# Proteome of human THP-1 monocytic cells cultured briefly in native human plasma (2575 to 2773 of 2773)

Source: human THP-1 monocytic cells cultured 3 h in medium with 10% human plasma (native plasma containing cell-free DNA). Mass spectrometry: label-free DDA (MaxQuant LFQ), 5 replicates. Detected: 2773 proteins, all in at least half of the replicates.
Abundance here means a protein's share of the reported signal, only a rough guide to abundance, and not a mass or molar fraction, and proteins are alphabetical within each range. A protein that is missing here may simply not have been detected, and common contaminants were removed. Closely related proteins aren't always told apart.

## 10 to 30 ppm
ABCF3 (ATP-binding cassette sub-family F member 3) [Q9NUQ8]; ALDH1L1 (Cytosolic 10-formyltetrahydrofolate dehydrogenase) [O75891]; ARRB2 (Beta-arrestin-2) [P32121]; CD276 (CD276 antigen) [Q5ZPR3]; CDK5 (Cyclin-dependent kinase 5) [Q00535]; CLPB (Mitochondrial disaggregase) [Q9H078]; COX15 (Heme A synthase COX15) [Q7KZN9]; CTSL (Procathepsin L) [P07711]; DDX55 (ATP-dependent RNA helicase DDX55) [Q8NHQ9]; DHPS (Deoxyhypusine synthase) [P49366]; EI24 (Etoposide-induced protein 2.4 homolog) [O14681]; EIPR1 (EARP and GARP complex-interacting protein 1) [Q53HC9]; ERLEC1 (Endoplasmic reticulum lectin 1) [Q96DZ1]; GTF2H2C/GTF2H2 (General transcription factor IIH subunit 2-like protein) [Q6P1K8]; HDAC3 (Histone deacetylase 3) [O15379]; IPCEF1 (Interactor protein for cytohesin exchange factors 1) [Q8WWN9]; KIN (DNA/RNA-binding protein KIN17) [O60870]; MIA3 (Transport and Golgi organization protein 1 homolog) [Q5JRA6]; MTX1 (Metaxin-1) [Q13505]; MVD (Diphosphomevalonate decarboxylase) [P53602]; NEMF (Ribosome quality control complex subunit NEMF) [O60524]; NEU1 (Sialidase-1) [Q99519]; NQO1 (NAD(P)H dehydrogenase [quinone] 1) [P15559]; PGM3 (Phosphoacetylglucosamine mutase) [O95394]; RASSF2 (Ras association domain-containing protein 2) [P50749].
RP2 (Protein XRP2) [O75695]; SLC25A15 (Mitochondrial ornithine transporter 1) [Q9Y619]; SMC5 (Structural maintenance of chromosomes protein 5) [Q8IY18]; SPI1 (Transcription factor PU.1) [P17947]; TRAPPC11 (Trafficking protein particle complex subunit 11) [Q7Z392]; YTHDC1 (YTH domain-containing protein 1) [Q96MU7]; ZNF384 (Zinc finger protein 384) [Q8TF68].

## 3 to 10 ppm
ABHD17B (Alpha/beta hydrolase domain-containing protein 17B) [Q5VST6]; ADAM17 (Disintegrin and metalloproteinase domain-containing protein 17) [P78536]; AGFG1 (Arf-GAP domain and FG repeat-containing protein 1) [P52594]; AKAP1 (A-kinase anchor protein 1, mitochondrial) [Q92667]; ARFRP1 (ADP-ribosylation factor-related protein 1) [Q13795]; ARID1B (AT-rich interactive domain-containing protein 1B) [Q8NFD5]; ATG13 (Autophagy-related protein 13) [O75143]; ATP11B (Phospholipid-transporting ATPase IF) [Q9Y2G3]; ATP5F1D (ATP synthase F(1) complex subunit delta, mitochondrial) [P30049]; ATP5MG (ATP synthase F(0) complex subunit g, mitochondrial) [O75964]; BDH2 (Dehydrogenase/reductase SDR family member 6) [Q9BUT1]; BID (BH3-interacting domain death agonist) [P55957]; BLTP3A (Bridge-like lipid transfer protein family member 3A) [Q6BDS2]; BRD7 (Bromodomain-containing protein 7) [Q9NPI1]; BYSL (Bystin) [Q13895]; C1QA (Complement C1q subcomponent subunit A) [P02745]; C1R (Complement C1r subcomponent) [P00736]; C4B (Complement C4-B) [P0C0L5]; CCPG1 (Cell cycle progression protein 1) [Q9ULG6]; CD180 (CD180 antigen) [Q99467]; CENPB (Major centromere autoantigen B) [P07199]; CHD1 (Chromodomain-helicase-DNA-binding protein 1) [O14646].
COQ3 (Ubiquinone biosynthesis O-methyltransferase, mitochondrial) [Q9NZJ6]; CRYZL1 (Quinone oxidoreductase-like protein 1) [O95825]; DCP1A (mRNA-decapping enzyme 1A) [Q9NPI6]; DCTN4 (Dynactin subunit 4) [Q9UJW0]; DCTN5 (Dynactin subunit 5) [Q9BTE1]; DCUN1D1 (DCN1-like protein 1) [Q96GG9]; DDX10 (Probable ATP-dependent RNA helicase DDX10) [Q13206]; DHRS7B (Dehydrogenase/reductase SDR family member 7B) [Q6IAN0]; DHTKD1 (2-oxoadipate dehydrogenase complex component E1) [Q96HY7]; DNAJC17 (DnaJ homolog subfamily C member 17) [Q9NVM6]; DUS3L (tRNA-dihydrouridine(47) synthase [NAD(P)(+)]-like) [Q96G46]; EDC3 (Enhancer of mRNA-decapping protein 3) [Q96F86]; EDF1 (Endothelial differentiation-related factor 1) [O60869]; EFL1 (Elongation factor-like GTPase 1) [Q7Z2Z2]; EHHADH (Peroxisomal bifunctional enzyme) [Q08426]; EMC3 (ER membrane protein complex subunit 3) [Q9P0I2]; EMC7 (Endoplasmic reticulum membrane protein complex subunit 7) [Q9NPA0]; EMD (Emerin) [P50402]; EPDR1 (Mammalian ependymin-related protein 1) [Q9UM22]; EXOSC1 (Exosome complex component CSL4) [Q9Y3B2]; FLAD1 (FAD synthase) [Q8NFF5]; FTO (Alpha-ketoglutarate-dependent dioxygenase FTO) [Q9C0B1].
GABARAP/GABARAPL1 (Gamma-aminobutyric acid receptor-associated protein) [O95166]; GALM (Galactose mutarotase) [Q96C23]; GMPPA (Mannose-1-phosphate guanylyltransferase regulatory subunit alpha) [Q96IJ6]; GNE (Bifunctional UDP-N-acetylglucosamine 2-epimerase/N-acetylmannosamine kinase) [Q9Y223]; GOLIM4 (Golgi integral membrane protein 4) [O00461]; GOSR1 (Golgi SNAP receptor complex member 1) [O95249]; GPATCH1 (G patch domain-containing protein 1) [Q9BRR8]; GPATCH8 (G patch domain-containing protein 8) [Q9UKJ3]; GXYLT1 (Glucoside xylosyltransferase 1) [Q4G148]; HDHD2 (Haloacid dehalogenase-like hydrolase domain-containing protein 2) [Q9H0R4]; HMBS (Porphobilinogen deaminase) [P08397]; ICAM3 (Intercellular adhesion molecule 3) [P32942]; INTS14 (Integrator complex subunit 14) [Q96SY0]; IST1 (IST1 homolog) [P53990]; ITCH (E3 ubiquitin-protein ligase Itchy homolog) [Q96J02]; JADE1 (Protein Jade-1) [Q6IE81]; KDELR2 (ER lumen protein-retaining receptor 2) [P33947]; KLF13 (Krueppel-like factor 13) [Q9Y2Y9]; KRT19 (Keratin, type I cytoskeletal 19) [P08727]; L2HGDH (L-2-hydroxyglutarate dehydrogenase, mitochondrial) [Q9H9P8]; L3HYPDH (Trans-3-hydroxy-L-proline dehydratase) [Q96EM0]; LGALS8 (Galectin-8) [O00214].
LILRB4 (Leukocyte immunoglobulin-like receptor subfamily B member 4) [Q8NHJ6]; MAP3K20 (Mitogen-activated protein kinase kinase kinase 20) [Q9NYL2]; MAPRE2 (Microtubule-associated protein RP/EB family member 2) [Q15555]; METTL14 (N(6)-adenosine-methyltransferase non-catalytic subunit METTL14) [Q9HCE5]; MICU1 (Calcium uptake protein 1, mitochondrial) [Q9BPX6]; MLST8 (Target of rapamycin complex subunit LST8) [Q9BVC4]; MMUT (Methylmalonyl-CoA mutase, mitochondrial) [P22033]; MOB1A/MOB1B (MOB kinase activator 1A) [Q9H8S9]; MON2 (Protein MON2 homolog) [Q7Z3U7]; MPG (DNA-3-methyladenine glycosylase) [P29372]; MRPL15 (Large ribosomal subunit protein uL15m) [Q9P015]; MRPL47 (Large ribosomal subunit protein uL29m) [Q9HD33]; MRPS21 (Small ribosomal subunit protein bS21m) [P82921]; MT-ND4 (NADH-ubiquinone oxidoreductase chain 4) [P03905]; MTPAP (Poly(A) RNA polymerase, mitochondrial) [Q9NVV4]; MVP (Major vault protein) [Q14764]; MYEF2 (Myelin expression factor 2) [Q9P2K5]; NAA10 (N-alpha-acetyltransferase 10) [P41227]; NBN (Nibrin) [O60934]; NDUFA12 (NADH dehydrogenase [ubiquinone] 1 alpha subcomplex subunit 12) [Q9UI09]; NELFB (Negative elongation factor B) [Q8WX92]; NOSIP (Nitric oxide synthase-interacting protein) [Q9Y314].
NSUN5 (28S rRNA (cytosine-C(5))-methyltransferase) [Q96P11]; NT5C (5'(3')-deoxyribonucleotidase, cytosolic type) [Q8TCD5]; NUDT1 (Oxidized purine nucleoside triphosphate hydrolase) [P36639]; NUP62 (Nuclear pore glycoprotein p62) [P37198]; ORC5 (Origin recognition complex subunit 5) [O43913]; OSBPL9 (Oxysterol-binding protein-related protein 9) [Q96SU4]; PAXIP1 (PAX-interacting protein 1) [Q6ZW49]; PGP (Glycerol-3-phosphate phosphatase) [A6NDG6]; PITHD1 (PITH domain-containing protein 1) [Q9GZP4]; POLA1 (DNA polymerase alpha catalytic subunit) [P09884]; PPIC (Peptidyl-prolyl cis-trans isomerase C) [P45877]; PPM1A (Protein phosphatase 1A) [P35813]; PRIM2 (DNA primase large subunit) [P49643]; PRKRA (Interferon-inducible double-stranded RNA-dependent protein kinase activator A) [O75569]; PRMT3 (Protein arginine N-methyltransferase 3) [O60678]; PRSS12 (Neurotrypsin) [P56730]; PSMG2 (Proteasome assembly chaperone 2) [Q969U7]; PTK2B (Protein-tyrosine kinase 2-beta) [Q14289]; PTPRE (Receptor-type tyrosine-protein phosphatase epsilon) [P23469]; RABGGTA (Geranylgeranyl transferase type-2 subunit alpha) [Q92696]; RACGAP1 (Rac GTPase-activating protein 1) [Q9H0H5]; RALGAPB (Ral GTPase-activating protein subunit beta) [Q86X10].
RAP2C (Ras-related protein Rap-2c) [Q9Y3L5]; RBM47 (RNA-binding protein 47) [A0AV96]; REPS1 (RalBP1-associated Eps domain-containing protein 1) [Q96D71]; RIOK1 (Serine/threonine-protein kinase RIO1) [Q9BRS2]; RIOX1 (Ribosomal oxygenase 1) [Q9H6W3]; RMDN3 (Regulator of microtubule dynamics protein 3) [Q96TC7]; RNF213 (E3 ubiquitin-protein ligase RNF213) [Q63HN8]; RPL34 (Large ribosomal subunit protein eL34) [P49207]; RRAGA/RRAGB (Ras-related GTP-binding protein A) [Q7L523]; SEC24B (Protein transport protein Sec24B) [O95487]; SEPTIN8 (Septin-8) [Q92599]; SGTA (Small glutamine-rich tetratricopeptide repeat-containing protein alpha) [O43765]; SHMT1 (Serine hydroxymethyltransferase, cytosolic) [P34896]; SKIC3 (Superkiller complex protein 3) [Q6PGP7]; SLC25A4 (ADP/ATP translocase 1) [P12235]; SLC27A2 (Long-chain fatty acid transport protein 2) [O14975]; SLC30A7 (Zinc transporter 7) [Q8NEW0]; SLC39A14 (Metal cation symporter ZIP14) [Q15043]; SLC44A1 (Choline transporter-like protein 1) [Q8WWI5]; SMC6 (Structural maintenance of chromosomes protein 6) [Q96SB8]; SNX9 (Sorting nexin-9) [Q9Y5X1]; SPART (Spartin) [Q8N0X7].
SRGAP2C/SRGAP2/SRGAP2B/… (SLIT-ROBO Rho GTPase-activating protein 2C) [P0DJJ0]; STRN4 (Striatin-4) [Q9NRL3]; STX11 (Syntaxin-11) [O75558]; STX4 (Syntaxin-4) [Q12846]; STX6 (Syntaxin-6) [O43752]; SUMO1 (Small ubiquitin-related modifier 1) [P63165]; TAOK1 (Serine/threonine-protein kinase TAO1) [Q7L7X3]; TAPBPL (Tapasin-related protein) [Q9BX59]; TARBP1 (tRNA (guanosine(18)-2'-O)-methyltransferase TARBP1) [Q13395]; TCIRG1 (V-type proton ATPase 116 kDa subunit a 3) [Q13488]; TLK1 (Serine/threonine-protein kinase tousled-like 1) [Q9UKI8]; TMEM14C (Transmembrane protein 14C) [Q9P0S9]; TMX2 (Thioredoxin-related transmembrane protein 2) [Q9Y320]; TNFAIP8L2 (Tumor necrosis factor alpha-induced protein 8-like protein 2) [Q6P589]; TOX4 (TOX high mobility group box family member 4) [O94842]; TPRKB (EKC/KEOPS complex subunit TPRKB) [Q9Y3C4]; TXNL4A (Thioredoxin-like protein 4A) [P83876]; TYMP (Thymidine phosphorylase) [P19971]; UBFD1 (Ubiquitin domain-containing protein UBFD1) [O14562]; UBR1 (E3 ubiquitin-protein ligase UBR1) [Q8IWV7]; VAC14 (Protein VAC14 homolog) [Q08AM6]; VAPB (Vesicle-associated membrane protein-associated protein B/C) [O95292].
VKORC1L1 (Vitamin K epoxide reductase complex subunit 1-like protein 1) [Q8N0U8]; VPS4A (Vacuolar protein sorting-associated protein 4A) [Q9UN37]; WDFY4 (WD repeat- and FYVE domain-containing protein 4) [Q6ZS81]; WDR44 (WD repeat-containing protein 44) [Q5JSH3]; WDR73 (Integrator complex assembly factor WDR73) [Q6P4I2]; WDR89 (WD repeat-containing protein 89) [Q96FK6]; XYLB (Xylulose kinase) [O75191]; YME1L1 (ATP-dependent zinc metalloprotease YME1L1) [Q96TA2]; YTHDF1/YTHDF3 (YTH domain-containing family protein 1) [Q9BYJ9]; ZC3H13 (Zinc finger CCCH domain-containing protein 13) [Q5T200]; ZCCHC8 (Zinc finger CCHC domain-containing protein 8) [Q6NZY4]; ZMYM2 (Zinc finger MYM-type protein 2) [Q9UBW7]; ZNF644 (Zinc finger protein 644) [Q9H582].